== TMEM120A (Transmembrane protein 120A), Homo sapiens ==

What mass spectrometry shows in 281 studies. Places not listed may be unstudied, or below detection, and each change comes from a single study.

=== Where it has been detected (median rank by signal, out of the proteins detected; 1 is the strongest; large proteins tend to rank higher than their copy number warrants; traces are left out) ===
induced hepatocytes: #580 of 5900 (1 study)
macrophages: #910 of 3900 (1 study)
thoracic aorta: #1400 of 6800 (1 study)
cultured adipocytes: #1500 of 6000 (1 study)
intestinal organoid monolayers (Homo sapiens with microbial community): #1600 of 6300 (1 study)
OV231 cells: #1700 of 7200 (1 study)
jejunal enterocytes: #1600 of 6200 (1 study)
liver spheroids: #820 of 1500 (1 study)
primary hepatocytes: #1700 of 5400 (2 studies)
sperm: #1700 of 5000 (5 studies, 1400 to 2300)
adrenal gland: #1900 of 6300 (3 studies, 1800 to 4700)
hepatocytes: #1600 of 4100 (5 studies, 1400 to 1800)
KCNR cells: #2300 of 8700 (1 study)
interventricular septum: #1900 of 5400 (1 study)
patient-derived tumoroids: #2100 of 6600 (1 study)
heart left ventricle: #2000 of 5500 (3 studies, 1900 to 2700)
gingival fibroblasts (Homo sapiens with Human alphaherpesvirus 1): #2000 of 5200 (1 study)
granulosa cells: #1900 of 4600 (3 studies, 1600 to 2000)
left ventricle: #2000 of 5000 (5 studies, 1700 to 2800)
bile duct: #1900 of 4600 (1 study)
Caco-2 cells (Homo sapiens with Severe acute respiratory syndrome coronavirus 2): #2500 of 7400 (1 study)
T47D cells: #2400 of 6900 (1 study)
adipocytes: #1800 of 3700 (2 studies, 1700 to 1900)
metastatic pancreatic ductal adenocarcinoma tumor: #2500 of 7000 (1 study)
dermal lymphatic endothelial cells: #2100 of 4600 (1 study)
neutrophils: #2100 of 5000 (1 study)
soleus muscle: #1800 of 3600 (1 study)
bone marrow plasma cells: #1900 of 3900 (1 study)
liver: #2100 of 4800 (15 studies, middle half 1600 to 2400)
left ventricle myocardium: #1600 of 2700 (1 study)
MAST109 cells: #3000 of 8700 (1 study)
placental villi (Homo sapiens with Zika virus): #1900 of 3200 (1 study)
Calu-3 cells: #2800 of 7400 (1 study)
Mast97 cells: #3100 of 8700 (1 study)
dermal fibroblasts: #2700 of 6400 (3 studies, 2400 to 3600)
left atrium: #2400 of 5300 (1 study)
placental villi: #1900 of 3200 (1 study)
hepatocyte spheroids: #2000 of 3400 (2 studies, 1600 to 2400)
skin fibroblasts: #2600 of 5700 (3 studies, 990 to 3000)
skin tumor: #2800 of 6500 (1 study)
Caco-2 cells: #2500 of 5200 (3 studies, 930 to 3600)
blood neutrophils: #2200 of 4000 (5 studies, 1400 to 3100)
HepG2 cells: #3100 of 7800 (12 studies, middle half 2800 to 3800)
jejunal mucosa: #2800 of 6400 (1 study)
amniotic fluid cells: #1900 of 2700 (1 study)
liver endothelial cells: #3300 of 8400 (1 study)
myocardium: #2800 of 6000 (1 study)
Calu-3 cells (Homo sapiens with Severe acute respiratory syndrome coronavirus 2): #3100 of 7400 (1 study)
MV4-11 cells: #3100 of 7000 (2 studies, 2000 to 4100)
glioblastoma primary cells: #2100 of 3200 (1 study)
right atrial appendage: #2400 of 3900 (1 study)
THP-1 macrophages: #3000 of 6300 (2 studies, 1200 to 4800)
kidney cortex: #3000 of 6200 (1 study)
cortical organoids: #2700 of 4900 (1 study)
MDA-MB-231 cells: #3500 of 8200 (4 studies, 1400 to 6500)
anterior lens capsule: #2900 of 5500 (1 study)
SH-SY5Y cells: #3700 of 8700 (5 studies, 2700 to 6300)
LGG275 astrocytoma cells: #2900 of 5300 (1 study)
Huh7 cells (Homo sapiens with MERS coronavirus): #3300 of 6900 (1 study)
OV81.2 cells: #3400 of 7200 (1 study)
Huh7 cells (Homo sapiens with Severe acute respiratory syndrome coronavirus 2): #3200 of 5900 (2 studies, 2900 to 3400)
A549 cells (Homo sapiens with Influenza A virus): #3800 of 8600 (1 study)
PEO1 cells: #3300 of 6300 (1 study)
midbrain organoids: #3300 of 6300 (1 study)
SUM159PT cells: #3100 of 5500 (1 study)
high-grade glioma: #2900 of 4600 (1 study)
umbilical vein endothelial cells: #3200 of 5500 (2 studies, 2300 to 4000)
iPSC-derived cortical neurons: #2900 of 4600 (1 study)
skeletal muscle: #2800 of 4400 (2 studies, 2500 to 3200)
induced pluripotent stem cells: #3800 of 8000 (3 studies, 2700 to 4100)
CD4+ T cells: #3800 of 7700 (2 studies, 2400 to 5100)
neurons: #3200 of 5800 (1 study)
kidney: #3100 of 5200 (2 studies, 2600 to 3600)
colorectal cancer organoids: #3400 of 6300 (2 studies, 3000 to 3800)
MEL202 R625G-DEG cells: #3800 of 7900 (1 study)
right atrium: #3100 of 5200 (2 studies, 2700 to 3600)
1321N1 cells: #4500 of 11000 (1 study)
synovial fibroblasts: #3400 of 6000 (1 study)
HepAD38 cells: #2900 of 4400 (1 study)
iPSC-derived astrocytes: #3600 of 6800 (3 studies, 2800 to 3700)
BT-549 cells: #3700 of 7000 (1 study)
hepatic stellate cells: #3600 of 6400 (1 study)
monocyte-derived macrophages: #3200 of 5000 (4 studies, 2100 to 4000)
heart: #3000 of 4300 (2 studies, 2800 to 3100)
hippocampus: #3200 of 5000 (2 studies, 2800 to 3600)
pancreatic duct-like organoids: #2900 of 4200 (1 study)
SW1463 cells: #4300 of 8600 (1 study)
IMR-90 cells: #4000 of 7500 (1 study)
Huh7 cells: #4000 of 7400 (5 studies, 2600 to 6300)
22Rv1 cells: #3700 of 6200 (2 studies, 2500 to 4900)
iPSC-derived neural cells: #4300 of 8300 (1 study)
iPSC-derived dopaminergic neurons: #4400 of 8800 (1 study)
perirhinal cortex: #3300 of 4900 (1 study)
bone marrow mesenchymal stromal cells: #3600 of 5800 (1 study)
U2OS cells: #4200 of 7700 (4 studies, 2400 to 5400)
double-positive cells: #3600 of 5800 (1 study)
white matter: #4000 of 6900 (1 study)
iPSC-derived cardiomyocytes: #4500 of 8800 (2 studies, 3900 to 5200)
prostate cancer organoids: #4100 of 7100 (1 study)
SK-MEL-28 cells: #5000 of 11000 (1 study)
LX-2 cells: #4200 of 7300 (2 studies, 3700 to 4600)
Flp-In T-REx 293 cells: #4400 of 8300 (1 study)
valve interstitial cells: #4200 of 7600 (1 study)
differentiated neural progenitor cells: #3800 of 5900 (1 study)
blood outgrowth endothelial cells: #4500 of 8300 (1 study)
iPSC-derived endothelial cells: #4000 of 6700 (1 study)
GAMG cells: #4100 of 7000 (2 studies, 3300 to 5000)
telencephalic organoids: #3800 of 5900 (1 study)
articular chondrocytes: #4200 of 7200 (1 study)
MIA PaCa-2 cells: #4100 of 6800 (5 studies, 3100 to 5400)
LS180 cells: #5200 of 11000 (1 study)
ovarian tumor: #4700 of 8900 (1 study)
Panc-1 cells: #4100 of 6600 (2 studies, 3600 to 4500)
iPSC-derived macrophages: #4800 of 9100 (1 study)
glioma stem cells: #4200 of 7000 (3 studies, 2300 to 6800)
VL-17A cells: #4000 of 6100 (1 study)
exocrine pancreas parenchyma: #3900 of 5900 (1 study)
AsPC-1 cells: #4200 of 6700 (1 study)
iPSC-derived neurons: #4600 of 8100 (3 studies, 4600 to 4800)
retinal pigment epithelium: #4300 of 7100 (1 study)
low-grade serous ovarian carcinoma cell lines: #3800 of 5500 (1 study)
SK-N-BE(2) cells: #4500 of 7600 (1 study)
293T cells: #4500 of 7600 (1 study)
AML cells: #3900 of 5700 (1 study)
293T cells (Homo sapiens with Severe acute respiratory syndrome coronavirus 2): #4500 of 7600 (1 study)
ARPE-19 cells: #4800 of 8300 (1 study)
liver sinusoidal endothelial cells: #4400 of 6800 (1 study)
endothelial colony forming cells: #4900 of 8300 (1 study)
kidney endothelial cells: #4900 of 8500 (1 study)
jejunal enteroids: #4400 of 6700 (1 study)
pancreatic tumor: #4900 of 8200 (2 studies, 4300 to 5500)
neural progenitor cells: #4400 of 6500 (2 studies, 4000 to 4800)
MD55A3 cells: #4800 of 7700 (1 study)
K562 cells: #4800 of 7600 (4 studies, 4700 to 5800)
breast tumor: #4500 of 6700 (1 study)
cardiac endothelial cells: #5000 of 8400 (1 study)
synovial membrane: #4600 of 7000 (1 study)
OVCAR-3 cells: #4700 of 7300 (1 study)
MCF-7 cells: #4700 of 7200 (7 studies, 2400 to 5900)
placenta barrier model: #4600 of 7000 (1 study)
RC-K8 cells: #4900 of 7800 (1 study)
dermal microvascular endothelial cells: #4400 of 6500 (1 study)
HUVEC: #5200 of 8900 (2 studies, 5000 to 5500)
HEK293 cells: #5200 of 8700 (1 study)
liver metastasis: #4700 of 7000 (1 study)
PC-3 cells: #4800 of 7500 (3 studies, 4600 to 5500)
fibroblasts (Homo sapiens with human cytomegalovirus): #4500 of 6600 (1 study)
fibroblasts (Homo sapiens with Human betaherpesvirus 5): #4600 of 6900 (1 study)
iPSC-derived neuronal cells: #4900 of 7600 (1 study)
LNCaP AI cells: #4600 of 6700 (1 study)
THP-1 macrophages (Homo sapiens with Vaccinia virus): #4800 of 7200 (1 study)
fibroblasts: #4700 of 6800 (1 study)
WM239A cells: #4800 of 7200 (1 study)
MCF7 and T47D cells: #4900 of 7400 (1 study)
microglia: #4800 of 7200 (1 study)
N/TERT-1 keratinocytes: #4700 of 6900 (1 study)
A549 cells: #5100 of 8000 (6 studies, 3700 to 5600)
MDA-MB-468 cells: #5900 of 11000 (1 study)
HT-29 cells: #5100 of 8000 (4 studies, 2000 to 6100)
skin organoid epidermis: #4900 of 7100 (1 study)
SW480 cells: #5000 of 7500 (2 studies, 4100 to 6000)
lung endothelial cells: #5300 of 8500 (1 study)
head and neck squamous cell carcinoma tumor: #5600 of 9200 (1 study)
aortic endothelial cells: #5600 of 8600 (1 study)
brain endothelial cells: #5600 of 8500 (1 study)
trophectoderm-like cells: #5700 of 8600 (1 study)
HCT116 cells: #5800 of 8700 (2 studies, 4300 to 7200)
neural stem cells: #5700 of 8400 (2 studies, 4600 to 6700)
mammary xenograft tumor (Homo sapiens with Mus musculus): #5600 of 8100 (1 study)
prostate cancer cells: #6700 of 9600 (1 study)
colorectal tumor: #6900 of 10000 (1 study)

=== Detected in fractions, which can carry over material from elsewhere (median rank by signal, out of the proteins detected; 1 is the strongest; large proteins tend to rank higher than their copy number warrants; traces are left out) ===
Caco-2 cells, membranes: #470 of 2600 (1 study)
adipocytes, mitochondria: #470 of 2000 (1 study)
Kelly cells, plasma membrane: #880 of 3400 (1 study)
retinal pigment epithelium, mitochondria-enriched fraction: #1100 of 4100 (1 study)
liver, microsomes: #1100 of 3800 (1 study)
IMR-5 cells, plasma membrane: #1300 of 4500 (1 study)
SK-N-BE(2)-C cells, plasma membrane: #1400 of 4900 (1 study)
IMR-90 cells, insoluble fraction: #2100 of 7300 (1 study)

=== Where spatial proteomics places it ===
endoplasmic reticulum: Flp-In 293 cells, U2OS cells, HEK293 cells, SGBS adipocytes, THP-1 cells, A549 cells
endoplasmic reticulum, including peroxisome: HCC827 cells, NCI-H322 cells, U251 cells

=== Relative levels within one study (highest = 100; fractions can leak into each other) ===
liver cancer cell lines 100, thyroid cancer cells 91, biliary tract cancer cell lines 91, central nervous system cancer cell lines 87, down to haematopoietic and lymphoid cancer cell lines 33
HCC1569 cells 100, SK-BR-3 cells 71, HCC70 cells 57, HCC1187 cells 54, down to HCC1937 cells 38
MDA-MB-157 cells 100, T47D cells 68, MCF7 cells 53, BT-20 cells 52, down to HCC1143 cells 31
hepatocytes 100, Kupffer cells 24, hepatic stellate cells 8, liver sinusoidal endothelial cells 6
PEER cells 100, HPB-ALL cells 78, COG-LL-355h cells 78, LC4-1 cells 68, down to MOLT-13 cells 23
Caco-2 cells membranes 100, SK-BR-3 cells membranes 15, PNT2 cells membranes 11
SK-N-AS cells 100, CAL-33 cells 65, Jurkat cells 59, HEK293T cells 42
adipocytes 100, white adipose tissue 46, stromal vascular fraction 41
HuH-6 cells 100, PLC/PRF/5 cells 73, HepG2 cells 70, SNU-387 cells 64, down to Huh7 cells 6
Huh-6 cells 100, PLC/PRF/5 cells 73, HepG2 cells 70, SNU-387 cells 63, down to PH5CM-LTb1 cells 1
fractions of HEK293T cells: REEP5-positive ER membrane vesicles 100, microsomes 17, whole 9

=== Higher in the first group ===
22Rv1 prostate cancer cells vs benign RWPE-1 cells, both in MEM — human 22Rv1 prostate cancer cells vs human RWPE-1 benign prostate epithelial cells — 2.7× (n=3)
gefitinib (48 h) vs untreated, both with BCL6 siRNA — human A431 epidermoid carcinoma cells — 2× (n=3)
paraquat (100 µM, 24 h) vs untreated — primary human brain microvascular endothelial cells — 6.9× (n=3)
cortical organoids (BrainPhys medium) vs undifferentiated iPSCs — 10-week cortical organoids differentiated from human induced pluripotent stem cells vs human induced pluripotent stem cells (UCLiOO017-A-1 line) — quantified only in BrainPhys organoid (n=3)
Torin plus CK2 inhibitor vs Torin alone — cultured human cells (FamC set) — 1.4× (n=4)
Torin plus ATR inhibitor vs Torin alone — cultured human cells (FamC set) — 1.5× (n=4)
Torin plus ATR inhibitor vs Torin alone — cultured human cells (FamB set) — 1.3× (n=4)
rosiglitazone vs solvent control — adipocytes differentiated in culture from stromal vascular fraction cells of human subcutaneous adipose tissue — 6.6× (n=7)
embryoid bodies vs iPSCs — embryoid bodies differentiated from human hi12 iPSCs vs human hi12 induced pluripotent stem cells — 1.6× (n=3)
gefitinib-resistant HCC827/GR vs parental HCC827 — human HCC827 lung adenocarcinoma cells — 1.7× (n=3)
chronic heat stress 39 °C for 4 days vs 37 °C, Hsp90α knockout — human HEK293T cells — 1.9× (n=3)
RSL3 vs vehicle (DMSO) — human HT-1080 fibrosarcoma cells — 1.3× (n=3)
MERS-CoV infection (24 h) vs mock — human Huh7 hepatoma cells — 1.5× (n=3)
replicative senescent vs proliferative — NP-40-soluble fraction of human IMR90 lung fibroblasts — 1.9× (n=4)
replicative senescent vs proliferative, both ATP-supplemented — NP-40-soluble fraction of human IMR90 lung fibroblasts — 2.1× (n=4)
Inflachromene (5 days) vs untreated — proliferative early-passage human IMR90 lung fibroblasts — 2.1× (n=3)
serum starvation (0.01% FBS, 1 day) vs complete medium — proliferative early-passage human IMR90 lung fibroblasts — 2× (n=3)
replicative senescence vs proliferative — human IMR90 lung fibroblasts — 1.7× (n=4)
induced hepatocytes vs iPSCs, both control — induced hepatocytes differentiated from human iPSCs in culture vs human induced pluripotent stem cells — 13× (n=5)
day 6 vs day 0 of neuronal differentiation — H9 human embryonic stem cells differentiating into induced neurons by NGN2 induction — 1.5× (n=2)
day 8 vs day 0 of neuronal differentiation — H9 human embryonic stem cells differentiating into induced neurons by NGN2 induction — 1.7× (n=2)
day 10 vs day 0 of neuronal differentiation — H9 human embryonic stem cells differentiating into induced neurons by NGN2 induction — 2× (n=2)
day 12 vs day 0 of neuronal differentiation — H9 human embryonic stem cells differentiating into induced neurons by NGN2 induction — 2.3× (n=2)
day 17 of differentiation vs day 0 — human induced pluripotent stem cells differentiated into keratinocytes in culture — 2× (n=5)
day 10 of neuronal differentiation vs undifferentiated iPSCs — human KOLF2.1J iPSCs differentiated into neurons in culture — 2.4× (n=5)
day 14 of neuronal differentiation vs undifferentiated iPSCs — human KOLF2.1J iPSCs differentiated into neurons in culture — 2× (n=5)
day 4 of differentiation vs day 0 iPSCs — human Ff-I01 iPSCs differentiated into hepatocyte-like cells in 2D culture — 1.6× (n=2)
day 7 of differentiation vs day 0 iPSCs — human Ff-I01 iPSCs differentiated into hepatocyte-like cells in 2D culture — 2.4× (n=3)
day 9 of differentiation vs day 0 iPSCs — human Ff-I01 iPSCs differentiated into hepatocyte-like cells in 2D culture — 2.7× (n=3)
day 11 of differentiation vs day 0 iPSCs — human Ff-I01 iPSCs differentiated into hepatocyte-like cells in 2D culture — 6.4× (n=3); this study has 3 more such comparisons
basal-out suspension culture vs Matrigel culture, both in differentiation medium for 6 days — human jejunal enteroids derived from adult stem cells — 2.2× (n=4)
apical-out suspension culture vs Matrigel culture, both in differentiation medium for 6 days — human jejunal enteroids derived from adult stem cells — 4.3× (n=4)
differentiation day 2 (48 h) vs proliferating myoblasts (day -1) — immortalized human KM155C25 skeletal muscle satellite cells — 1.5× (n=3)
differentiation day 3 (72 h) vs proliferating myoblasts (day -1) — immortalized human KM155C25 skeletal muscle satellite cells — 1.7× (n=3)
differentiation day 4 (96 h) vs proliferating myoblasts (day -1) — immortalized human KM155C25 skeletal muscle satellite cells — 1.8× (n=3)
hepatocellular carcinoma vs intrahepatic cholangiocarcinoma on normal liver — fresh-frozen tumour tissue from patients with liver or bile duct cancers — 2.3× (n=6)
LNCaP prostate cancer cells vs benign RWPE-1 cells, both in MEM — human LNCaP prostate cancer cells vs human RWPE-1 benign prostate epithelial cells — 2.3× (n=3)
10 nM R1881 vs ethanol vehicle — human LNCaP cells grown in charcoal-stripped serum medium — 2.8× (n=3)
compound T (48 h) vs DMSO — human LNCaP cells — 1.5× (n=3)
CL1-5 cell line vs CL1-0 cell line — membrane proteins from human lung adenocarcinoma cell lines — 2.3× (n=3)
STARD7 shRNA knockdown vs control shRNA — human MCF7 breast cancer cells — 1.7× (n=3)
palbociclib (7 days) vs DMSO, in serum-containing medium — human MDA-MB-231 breast cancer cells — 2.4× (n=2)
palbociclib (7 days) vs DMSO, serum-free medium for the last 24 h — human MDA-MB-231 breast cancer cells — 2× (n=3)
day 10 vs day 1 of differentiation, without IGF1 — primary human myotubes differentiated in culture from skeletal muscle myoblasts in serum-free medium — 2.1× (n=4)
day 10 vs day 1 of differentiation, with IGF1 — primary human myotubes differentiated in culture from skeletal muscle myoblasts in serum-free medium — 2.5× (n=4)
PRLX-93936 (500 nM, 10 h) vs DMSO — human PANC-1 pancreatic cancer cells — 1.5× (n=3)
JWJ-01-306 (5 days) vs DMSO — human pancreatic ductal adenocarcinoma cells — 1.6× (n=3)
5 uM brequinar (24 h) vs DMSO — human PaTu-8988T pancreatic cancer cells — 1.6× (n=3)
PC3 prostate cancer cells vs benign RWPE-1 cells, both in MEM — human PC3 prostate cancer cells vs human RWPE-1 benign prostate epithelial cells — 3.2× (n=3)
STAU1 knockdown vs control — human RD embryonal rhabdomyosarcoma cells — 1.7× (n=3)
day 8 vs day 0 of neuronal induction, 2D culture — human ReNcell neural stem cells differentiated into neurons — 1.7× (n=2)
day 18 vs day 0 of neuronal induction, 2D culture — human ReNcell neural stem cells differentiated into neurons — 3.7× (n=2)
day 8 vs day 0 of neuronal induction, 3D culture — human ReNcell neural stem cells differentiated into neurons — 1.7× (n=2)
day 18 vs day 0 of neuronal induction, 3D culture — human ReNcell neural stem cells differentiated into neurons — 2.9× (n=2)
rosiglitazone vs DMSO (8 days) — in vitro differentiated human SGBS adipocytes — 1.6× (n=3)
long-term endurance training vs untrained, in men — vastus lateralis skeletal muscle of adult men — 1.6× (n=9)
long-term endurance training vs untrained, in women — vastus lateralis skeletal muscle of adult women — 1.5× (n=8)
day 60 vs day 40 — intact dorsal forebrain-enriched telencephalic organoids grown from human H9 embryonic stem cells — 1.5× (n=3)
DON plus prostratin vs untreated — human U937 promonocytic cells — 1.4× (n=3)

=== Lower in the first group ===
colorectal cancer tumor vs adjacent normal tissue — colon tissue from colorectal cancer patients — 1.6× (n=45)
Torin vs DMSO — cultured human cells (FamC set) — 1.4× (n=4)
HNF4A DNA-binding domain deletion vs wild type, at day 9 — hepatic progenitor cells (day 9 of differentiation) derived from human embryonic stem cells — quantified only in Day 9 WT (n=4)
25 µM mitragynine (24 h) vs DMSO vehicle — human HT-29 colorectal adenocarcinoma cells — 2× (n=5)
iPSC 201B7 vs parental dermal fibroblasts — human induced pluripotent stem cells 201B7 vs human dermal fibroblasts HDF1388 in culture — 4.7× (n=3)
passage 0 vs day 17 of differentiation — human induced pluripotent stem cells differentiated into keratinocytes in culture — 2.5× (n=5)
hepatocellular carcinoma tumor vs adjacent non-tumor tissue — liver tissue from patients with hepatocellular carcinoma — 2× (n=124)
large cell neuroendocrine carcinoma vs adenocarcinoma — early-stage non-small cell lung cancer tumours — 1.4× (n=10)
long-term estrogen-deprived (LTED) vs parental, both serum-starved and unstimulated — human MCF7 breast cancer cells — 2.2× (n=3)
tamoxifen-resistant (TAMR) vs parental, both serum-starved and unstimulated — human MCF7 breast cancer cells — 2.1× (n=3)
long-term estrogen-deprived (LTED) cells in their own estrogen-free medium vs parental cells in normal medium — human MCF7 breast cancer cells — 2× (n=3)
tamoxifen-resistant (TAMR) cells with 4-hydroxytamoxifen vs parental cells in normal medium — human MCF7 breast cancer cells — 2× (n=3)
long-term estrogen deprivation vs parental regular medium — human MCF7 breast cancer cells — 2.1× (n=3)
JNJ-64619178 plus indisulam (96 h) vs DMSO — human PSN1 pancreatic cancer cells — 1.7× (n=8)
48 h after enzymatic dissociation vs undissociated monolayer — human induced pluripotent stem cell-derived retinal pigment epithelium monolayers — 1.4× (n=3)
VZV infection (48 h) vs uninfected — human SK-N-BE2 neuroblastoma cells — 1.5× (n=12)
SW620 vs SW480 cells — human SW620 colorectal adenocarcinoma cells vs human SW480 colorectal adenocarcinoma cells — 1.4× (n=3)
temozolomide for 6 days vs untreated — human U251 glioblastoma cells under continuous temozolomide treatment — 1.6× (n=5)
H2O2 (60 min) vs untreated — chromatin fraction of human U2OS cells — quantified only in untreated (n=4)

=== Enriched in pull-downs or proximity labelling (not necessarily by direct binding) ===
CD47 pull-down vs control vector — anti-HA pull-downs from human glioblastoma cells — quantified only in CD47 full length (n=3)
TurboID-TMEM120A vs TurboID-NES — streptavidin pull-downs from ER membrane fractions of human HEK293T cells treated with oleic acid — 290× (n=3)
673A-MA probe pull-down vs DMSO no-probe control — streptavidin pull-downs from human cells with doxycycline-induced NRAS Q61R expression after 14 days of senescence induction — 5.3× (n=4)
surface-biotinylated capture vs control capture, normoxia — streptavidin pull-downs from human U87MG glioma cells — quantified only in Surface normoxia (n=3)
Cav-1 pull-down vs IgG isotype control pull-down — anti-Cav-1 pull-downs from human XG-21 myeloma cells vs anti-IgG isotype control pull-downs from human XG-21 myeloma cells — quantified only in Cav-1 IP (n=5)

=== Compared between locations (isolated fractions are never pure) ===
primary adipocytes vs stromal vascular fraction — Homo sapiens — 2.3× higher (n=7)
density fraction 8 vs fraction 1 — extracellular vesicles isolated by density gradient from postmortem brain tissue of individuals with Alzheimer's disease — 3.8× higher (n=5)
membrane/organelle fraction vs cytosol, resting cells — Homo sapiens CD4+ T cells — 4.2× higher (n=3)
isolated cerebral vessels vs bulk cortical tissue — cortical brain tissue of healthy adult humans — 8.1× higher (n=4)
hepatic stellate cells vs hepatocytes — Homo sapiens — 9.5× lower (n=3)
HepG2 cells vs PH5CH hepatocytes — Homo sapiens — 4.3× higher (n=3)
CD44-negative GLAST-negative oligodendrocyte-like cells vs CD44-positive GLAST-positive astrocyte-like cells — sorted cells of the IDH1-mutant astrocytoma-derived line LGG275 after growth factor withdrawal — 2.3× lower (n=3)
liver sinusoidal endothelial cells vs hepatocytes — Homo sapiens — 15× lower (n=3)